== Protein abundance in wild-type Bordetella pertussis Tohama I grown in iron-replete Steiner-Scholte medium [1-330 of 991] ==

Bordetella pertussis, the bacterium that causes whooping cough, was grown to late exponential phase in Steiner-Scholte medium supplemented with iron sulfate. Whole cells were extracted in urea/thiourea, and the proteins were digested and measured by label-free LC-MS/MS. This wild-type, iron-replete culture is the reference condition for comparisons with an hfq deletion mutant and with iron starvation.

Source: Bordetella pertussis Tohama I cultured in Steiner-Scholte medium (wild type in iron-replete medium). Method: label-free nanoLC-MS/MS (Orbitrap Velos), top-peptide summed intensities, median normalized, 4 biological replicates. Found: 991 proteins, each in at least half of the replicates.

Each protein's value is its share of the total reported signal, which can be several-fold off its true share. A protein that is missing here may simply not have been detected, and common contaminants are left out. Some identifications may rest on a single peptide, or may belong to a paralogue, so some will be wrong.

rank	gene	protein_name	amount (%)
1	groEL	Chaperonin GroEL	6
2	groES	Co-chaperonin GroES	4.5
3	BP0840	Outer membrane porin protein BP0840	3.6
4	tuf1	Elongation factor Tu	2
5	BP1057	Membrane protein	1.4
6	BP3561	Probable parvulin-type peptidyl-prolyl cis-trans isomerase	1.4
7	bpH1	Histone protein	1.3
8	BP0205	Exported protein	1.1
9	ahpC	Alkyl hydroperoxide reductase C	1.1
10	ompA	Outer membrane protein A	1.1
11	acpP	Acyl carrier protein	0.98
12	dnaK	Chaperone protein DnaK	0.97
13	BP3441	Phasin domain-containing protein	0.94
14	pal	Peptidoglycan-associated lipoprotein	0.9
15	bph2	DNA-binding protein Bph2	0.83
16	bipA	Outer membrane ligand binding protein	0.81
17	cspA	Cold shock-like protein CspA	0.79
18	hupB	DNA-binding protein Hu-beta	0.78
19	odhB	Dihydrolipoyllysine-residue succinyltransferase component of 2-oxoglutarate dehydrogenase complex	0.77
20	brkA	BrkA autotransporter	0.77
21	dps	DNA-binding protein	0.63
22	pcp	Lipoprotein	0.62
23	rplL	Large ribosomal subunit protein bL12	0.6
24	sodB	Superoxide dismutase [Fe]	0.58
25	clpB	Chaperone protein ClpB	0.55
26	prn	Pertactin autotransporter	0.53
27	fhaB	Filamentous hemagglutinin	0.52
28	bvgA	Virulence factors putative positive transcription regulator BvgA	0.52
29	ppiB	Peptidyl-prolyl cis-trans isomerase	0.51
30	BP1428	Outer membrane protein	0.5
31	sucC	Succinate--CoA ligase [ADP-forming] subunit beta	0.49
32	atpD	ATP synthase subunit beta	0.48
33	etfB	Electron transfer flavoprotein subunit beta	0.47
34	bph3	DNA-binding protein (Histone)	0.46
35	BP0965	Antioxidant protein	0.45
36	BP1611	Translational inhibitor	0.44
37	maeB	NADP-dependent malic enzyme	0.43
38	icd	Isocitrate dehydrogenase [NADP]	0.43
39	gdhA	Glutamate dehydrogenase	0.4
40	smoM	Periplasmic solute-binding protein	0.39
41	htpG	Chaperone protein HtpG	0.39
42	BP1440	Membrane protein	0.39
43	odhA	2-oxoglutarate dehydrogenase E1 component	0.39
44	atpA	ATP synthase subunit alpha	0.37
45	BP3130	Cyclase	0.37
46	trxA	Thioredoxin	0.37
47	gap	Glyceraldehyde-3-phosphate dehydrogenase	0.36
48	acnA	Aconitate hydratase	0.36
49	etfA	Electron transfer flavoprotein subunit alpha	0.35
50	BP0250	Exported protein	0.35
51	rplA	Large ribosomal subunit protein uL1	0.34
52	atpE	ATP synthase subunit c	0.34
53	fusA	Elongation factor G	0.34
54	rpoD	RNA polymerase sigma factor RpoD	0.33
55	tsf	Elongation factor Ts	0.33
56	metK	S-adenosylmethionine synthase	0.33
57	rplX	Large ribosomal subunit protein uL24	0.32
58	ilvC	Ketol-acid reductoisomerase (NADP(+))	0.32
59	ahcY	Adenosylhomocysteinase	0.32
60	rpoA	DNA-directed RNA polymerase subunit alpha	0.31
61	tcfA	Tracheal colonization factor	0.3
62	rplD	Large ribosomal subunit protein uL4	0.3
63	BP2953	YbhB/YbcL family Raf kinase inhibitor-like protein	0.29
64	BP3831	ABC transporter periplasmic amino acid-binding protein	0.29
65	tolB	Tol-Pal system protein TolB	0.29
66	mdh	Malate dehydrogenase	0.29
67	odhL	Dihydrolipoyl dehydrogenase	0.28
68	tyrB	Aminotransferase	0.28
69	fba	Fructose-1,6-bisphosphate aldolase	0.27
70	pnp	Polyribonucleotide nucleotidyltransferase	0.27
71	rpsA	30S ribosomal protein S1	0.27
72	rpsE	Small ribosomal subunit protein uS5	0.27
73	BP2770	Probable short-chain dehydrogenase	0.27
74	oplaH	5-oxoprolinase	0.27
75	leuS	Leucine--tRNA ligase	0.27
76	ssb	Single-stranded DNA-binding protein	0.26
77	sucD	Succinate--CoA ligase [ADP-forming] subunit alpha	0.26
78	BP0683	4,5-dihydroxyphthalate decarboxylase	0.25
79	secB	Protein-export protein SecB	0.24
80	gyrA	DNA gyrase subunit A	0.24
81	aspS	Aspartate--tRNA(Asp/Asn) ligase	0.24
82	sspA	Stringent starvation protein A	0.24
83	glcB	Malate synthase G	0.23
84	dapD	2,3,4,5-tetrahydropyridine-2,6-dicarboxylate N-succinyltransferase	0.23
85	atpF	ATP synthase subunit b	0.23
86	rpsG	Small ribosomal subunit protein uS7	0.23
87	rplI	Large ribosomal subunit protein bL9	0.23
88	leuB	3-isopropylmalate dehydrogenase	0.23
89	rplB	Large ribosomal subunit protein uL2	0.22
90	rplE	Large ribosomal subunit protein uL5	0.22
91	risA	Tresponse regulator protein	0.21
92	rpsP	Small ribosomal subunit protein bS16	0.21
93	rplK	Large ribosomal subunit protein uL11	0.21
94	minD	Septum site-determining protein MinD	0.21
95	hflK	Protein HflK	0.21
96	gltA	Citrate synthase	0.21
97	BP1047	Sec translocon accessory complex subunit YajC	0.2
98	rplF	Large ribosomal subunit protein uL6	0.2
99	ppa	Inorganic pyrophosphatase	0.2
100	rplJ	Large ribosomal subunit protein uL10	0.2
101	bfrD	Probable TonB-dependent receptor BfrD	0.2
102	BP2747	ABC transport solute-binding protein	0.2
103	BP2963	Exported solute binding protein	0.19
104	guaB	Inosine-5'-monophosphate dehydrogenase	0.19
105	BP0627	Probable enoyl-CoA hydratase/isomerase	0.19
106	clpP	ATP-dependent Clp protease proteolytic subunit	0.19
107	BP0102	serine-type D-Ala-D-Ala carboxypeptidase	0.19
108	ppiD	Periplasmic chaperone PpiD	0.19
109	frr	Ribosome-recycling factor	0.18
110	sdhA	Succinate dehydrogenase flavoprotein subunit	0.18
111	rpoB	DNA-directed RNA polymerase subunit beta	0.18
112	aceF	Acetyltransferase component of pyruvate dehydrogenase complex	0.18
113	BP2924	Exported protein	0.18
114	dnaJ	Chaperone protein DnaJ	0.18
115	tpiA	Triosephosphate isomerase	0.18
116	proS	Proline--tRNA ligase	0.18
117	eno	Enolase	0.18
118	ask	Aspartokinase	0.18
119	grpE	Protein GrpE	0.17
120	ndk	Nucleoside diphosphate kinase	0.17
121	rpsC	Small ribosomal subunit protein uS3	0.17
122	rplO	Large ribosomal subunit protein uL15	0.17
123	asd	Aspartate-semialdehyde dehydrogenase	0.17
124	BP0800	Probable zinc-binding dehydrogenase	0.17
125	metG	Methionine--tRNA ligase	0.17
126	ldh	L-lactate dehydrogenase	0.17
127	argG	Argininosuccinate synthase	0.16
128	tig	Trigger factor	0.16
129	sdhB	Succinate dehydrogenase iron-sulfur subunit	0.16
130	glyA	Serine hydroxymethyltransferase	0.16
131	argC	N-acetyl-gamma-glutamyl-phosphate reductase	0.16
132	rpoC	DNA-directed RNA polymerase subunit beta'	0.16
133	mucD	Probable periplasmic serine endoprotease DegP-like	0.16
134	BP1485	Membrane protein	0.16
135	rplS	Large ribosomal subunit protein bL19	0.16
136	mreB	Cell shape-determining protein MreB	0.16
137	rplW	Large ribosomal subunit protein uL23	0.16
138	lon	Lon protease	0.16
139	BP1315	Universal stress family protein	0.16
140	BP3744	Cytochrome c oxidase subunit 2	0.16
141	katA	Catalase	0.16
142	BP3115	AAA family ATPase	0.16
143	BP1721	Peptidase	0.16
144	hldD	ADP-L-glycero-D-manno-heptose-6-epimerase	0.15
145	BP2059	Thiolase	0.15
146	lpdA	Dihydrolipoyl dehydrogenase	0.15
147	secA	Protein translocase subunit SecA	0.15
148	glmU	Bifunctional protein GlmU	0.15
149	BP0387	Exported protein	0.15
150	fabF	3-oxoacyl-[acyl-carrier-protein] synthase 2	0.15
151	BP2068	Exported protein	0.15
152	rpsO	Small ribosomal subunit protein uS15	0.15
153	fabE	Biotin carboxyl carrier protein of acetyl-CoA carboxylase	0.15
154	glnH	Glutamine-binding periplasmic protein	0.15
155	purA	Adenylosuccinate synthetase	0.15
156	pyrH	Uridylate kinase	0.15
157	BP3624	Aldehyde dehydrogenase	0.15
158	nrdB	Ribonucleoside-diphosphate reductase subunit beta	0.14
159	rplP	Large ribosomal subunit protein uL16	0.14
160	rplN	Large ribosomal subunit protein uL14	0.14
161	pepA	Probable cytosol aminopeptidase	0.14
162	BP0562	Exported protein	0.14
163	BP3584	RidA family protein	0.14
164	BP2072	Lipoprotein	0.14
165	petA	Ubiquinol-cytochrome c reductase iron-sulfur subunit	0.14
166	tatA	Sec-independent protein translocase protein TatA	0.14
167	metE	5-methyltetrahydropteroyltriglutamate--homocysteine methyltransferase	0.14
168	ppsA	Phosphoenolpyruvate synthase	0.14
169	rpsJ	Small ribosomal subunit protein uS10	0.14
170	dapA	4-hydroxy-tetrahydrodipicolinate synthase	0.14
171	rplQ	Large ribosomal subunit protein bL17	0.13
172	clpA	ATP-dependent clp protease ATP-binding	0.13
173	rpsK	Small ribosomal subunit protein uS11	0.13
174	argJ	Arginine biosynthesis bifunctional protein ArgJ	0.13
175	BP3326	Inner membrane protein	0.13
176	BP3689	Membrane protein	0.13
177	BP1151	Polyhydroxyalkanoate synthesis repressor PhaR	0.13
178	qor	Quinone oxidoreductase	0.13
179	lysS	Lysine--tRNA ligase	0.13
180	rpsH	Small ribosomal subunit protein uS8	0.13
181	rpsB	Small ribosomal subunit protein uS2	0.13
182	infC	Translation initiation factor IF-3	0.13
183	rplV	Large ribosomal subunit protein uL22	0.13
184	BP2581	Uncharacterized protein	0.13
185	BP3602	D-glycero-beta-D-manno-heptose 1-phosphate adenylyltransferase	0.13
186	atpG	ATP synthase gamma chain	0.13
187	rpsR	Small ribosomal subunit protein bS18	0.13
188	BP2125A	Exported protein	0.12
189	argB	Acetylglutamate kinase	0.12
190	vag8	Autotransporter	0.12
191	purM	Phosphoribosylformylglycinamidine cyclo-ligase	0.12
192	BP0535	Probable carboxymuconolactone decarboxylase	0.12
193	rpmA	Large ribosomal subunit protein bL27	0.12
194	aceE	Pyruvate dehydrogenase E1 component	0.12
195	hisA	1-(5-phosphoribosyl)-5-[(5-phosphoribosylamino)methylideneamino] imidazole-4-carboxamide isomerase	0.12
196	BP1087	CBS domain-containing protein	0.12
197	rpsF	Small ribosomal subunit protein bS6	0.12
198	argD2	Acetylornithine aminotransferase 2	0.12
199	BP0824	Azurin	0.12
200	infB	Translation initiation factor IF-2	0.12
201	BP3760	Lipoprotein	0.12
202	BP3819	Copper resistance protein NlpE	0.12
203	sphB1	Autotransporter subtilisin-like protease	0.12
204	rpmC	Large ribosomal subunit protein uL29	0.11
205	bfr	Bacterioferritin	0.11
206	BP0906	Peptidase	0.11
207	rplR	Large ribosomal subunit protein uL18	0.11
208	BP1364	Amino-acid ABC transporter, periplasmic amino acid-binding protein	0.11
209	hemL	Glutamate-1-semialdehyde 2,1-aminomutase	0.11
210	fim2	Serotype 2 fimbrial subunit	0.11
211	BP0169	Exported protein	0.11
212	rpsD	Small ribosomal subunit protein uS4	0.11
213	rplU	Large ribosomal subunit protein bL21	0.11
214	BP1435	Putative phosphoenolpyruvate synthase regulatory protein	0.11
215	ptxD	Pertussis toxin subunit 4	0.1
216	ctpA	Carboxy-terminal processing protease	0.1
217	purB	Adenylosuccinate lyase	0.1
218	BP2308	Probable transcriptional regulatory protein BP2308	0.1
219	BP2841	Short-chain dehydrogenase	0.1
220	fur	Ferric uptake regulation protein	0.1
221	recA	Protein RecA	0.1
222	BP2454	Oxidoreductase	0.099
223	ftsA	Cell division protein FtsA	0.098
224	livJ	Leu/ile/val-binding protein	0.098
225	purH	Bifunctional purine biosynthesis protein PurH	0.097
226	omlA	Outer membrane protein assembly factor BamE	0.096
227	hflC	Protein HflC	0.094
228	BP2788	PIN domain-containing protein	0.094
229	glmM	Phosphoglucosamine mutase	0.094
230	rplT	Large ribosomal subunit protein bL20	0.094
231	pyrE	Orotate phosphoribosyltransferase	0.093
232	acsA	Acetyl-coenzyme A synthetase	0.093
233	dnaN	Beta sliding clamp	0.092
234	ilvD1	Dihydroxy-acid dehydratase 1	0.092
235	BP3559	Cell division protein ZipA	0.092
236	topB	DNA topoisomerase	0.091
237	BP2532	Fumarylacetoacetase-like C-terminal domain-containing protein	0.091
238	BP1189	Lipoprotein	0.091
239	ascD	CDP-6-deoxy-L-threo-D-glycero-4-hexulose-3-dehy drase reductase	0.09
240	efp	Elongation factor P	0.09
241	bamB	Outer membrane protein assembly factor BamB	0.09
242	BP2815	Glycosyl hydrolase	0.089
243	thiG	Thiazole synthase	0.089
244	hfq	RNA-binding protein Hfq	0.089
245	pykA	Pyruvate kinase	0.088
246	yidC	Membrane protein insertase YidC	0.087
247	nusA	Transcription termination/antitermination protein NusA	0.086
248	modB	Molybdate-binding periplasmic protein	0.086
249	BP3084	CobW C-terminal domain-containing protein	0.086
250	BP0103	Probable class IV aminotransferase	0.086
251	BP3425	Carbonic anhydrase	0.085
252	nrdR	Transcriptional repressor NrdR	0.084
253	bamA	Outer membrane protein assembly factor BamA	0.083
254	nnrD	ADP-dependent (S)-NAD(P)H-hydrate dehydratase	0.083
255	BP0380	Sodium:sulfate symportert	0.083
256	nuoG	NADH-quinone oxidoreductase	0.083
257	ptxB	Pertussis toxin subunit 2	0.082
258	BP0499	Tir chaperone protein (CesT)	0.082
259	BP1887	Exported protein	0.082
260	rho	Transcription termination factor Rho	0.082
261	rne	Ribonuclease E	0.081
262	bvgR	Regulatory protein BvgR	0.08
263	pgk	Phosphoglycerate kinase	0.08
264	dksA	RNA polymerase-binding transcription factor DksA	0.08
265	greA	Transcription elongation factor GreA	0.08
266	rpsI	Small ribosomal subunit protein uS9	0.08
267	alaS	Alanine--tRNA ligase	0.08
268	aroG	Phospho-2-dehydro-3-deoxyheptonate aldolase	0.08
269	BP3037	DM2 domain-containing protein	0.08
270	ugpB	sn-glycerol-3-phosphate-binding periplasmic protein UgpB	0.079
271	gpmB	Probable phosphoglycerate mutase 2	0.078
272	dcd	dCTP deaminase	0.078
273	BP3761	Exported protein	0.077
274	BP3757	ABC transporter, ATP-binding protein	0.077
275	adhI	S-(hydroxymethyl)glutathione dehydrogenase	0.077
276	BP1727	Exported protein	0.076
277	BP1569	Lipoprotein	0.076
278	glyS	Glycine--tRNA ligase beta subunit	0.075
279	hisB	Imidazoleglycerol-phosphate dehydratase	0.075
280	BP0572	Two-component response regulator	0.075
281	BP2187	Transferase	0.075
282	glnA	Glutamine synthetase	0.074
283	BP0217	3-hydroxybutyryl-CoA dehydrogenase	0.074
284	BP0410	Universal stress protein	0.073
285	pdhA	Pyruvate dehydrogenase E1 component, alpha subunit	0.073
286	rlmB	23S rRNA (guanosine-2'-O-)-methyltransferase RlmB	0.073
287	proC	Pyrroline-5-carboxylate reductase	0.072
288	fabZ	3-hydroxyacyl-[acyl-carrier-protein] dehydratase FabZ	0.071
289	BP2447	7-methyl-GTP pyrophosphatase	0.071
290	pyrD	Dihydroorotate dehydrogenase (quinone)	0.071
291	BP3440	Exported protein	0.07
292	fabG	3-oxoacyl-[acyl-carrier-protein] reductase	0.07
293	glmS	Glutamine--fructose-6-phosphate aminotransferase [isomerizing]	0.07
294	comL	Outer membrane protein assembly factor BamD	0.07
295	metXS	Homoserine O-succinyltransferase	0.07
296	BP2818	Lipoprotein	0.069
297	purF	Amidophosphoribosyltransferase	0.069
298	BP2497	Zinc protease	0.069
299	BP2891	Glutathione S-transferase	0.069
300	nusB	Transcription antitermination protein NusB	0.068
301	BP2411	Heme-binding protein	0.068
302	smc	Chromosome partition protein Smc	0.068
303	BP1300	Glutathione transferase	0.068
304	pyrG	CTP synthase	0.068
305	carB	Carbamoyl phosphate synthase large chain	0.068
306	BP2535	Exported protein	0.068
307	trxB	Thioredoxin reductase	0.067
308	dsbA	Thiol:disulfide interchange protein DsbA	0.067
309	BP1192	Exported protein	0.067
310	mraZ	Transcriptional regulator MraZ	0.067
311	prs	Ribose-phosphate pyrophosphokinase	0.067
312	valS	Valine--tRNA ligase	0.066
313	BP0279	Nif3-like dinuclear metal center hexameric protein	0.066
314	rpsS	Small ribosomal subunit protein uS19	0.066
315	BP2571	Transcriptional regulatory protein	0.066
316	BP2701	Membrane transport protein	0.065
317	thrB	Homoserine kinase	0.065
318	purE	N5-carboxyaminoimidazole ribonucleotide mutase	0.064
319	ffh	Signal recognition particle protein	0.063
320	fabI	Enoyl-[acyl-carrier-protein] reductase [NADH]	0.063
321	BP3655	Penicillin-binding protein 1A	0.063
322	ychF	Ribosome-binding ATPase YchF	0.063
323	petC	Cytochrome C1	0.063
324	purT	Formate-dependent phosphoribosylglycinamide formyltransferase	0.063
325	hisS	Histidine--tRNA ligase	0.062
326	BP2715	Glutathione-dependent peroxiredoxin	0.062
327	thyA	Thymidylate synthase	0.062
328	map	Methionine aminopeptidase	0.062
329	BP2993	Carbohydrate kinase	0.062
330	BP3828	Amino acid ABC transporter ATP-binding protein	0.061

The chaperonins GroEL and GroES, an outer membrane porin and elongation factor Tu lead the list, as expected for a growing bacterial cell. Virulence-associated proteins such as the BrkA autotransporter, pertactin, filamentous hemagglutinin and the regulator BvgA rank among the abundant proteins, which fits bacteria in the virulent Bvg-positive phase. Histone-like nucleoid proteins, including Bph2 and HU-beta, are also prominent. Values are each protein's share of the total measured signal, not absolute amounts.